Centrin 3 (CETN3), Sus scrofa [A0A5G2QWN4]

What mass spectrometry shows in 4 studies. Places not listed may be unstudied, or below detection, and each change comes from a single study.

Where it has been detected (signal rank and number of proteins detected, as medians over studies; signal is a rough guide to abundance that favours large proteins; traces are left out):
- endometrium; rank 2800 of 5100 (1 study)
- anterior pituitary cells; rank 4200 of 6400 (1 study)
- pancreatic ductal organoids; rank 4900 of 8300 (1 study)

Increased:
- 6 months vs 0 months old, small-body Lijiang pigs — longissimus dorsi muscle of small-body Lijiang pigs — 2.1x (n=3)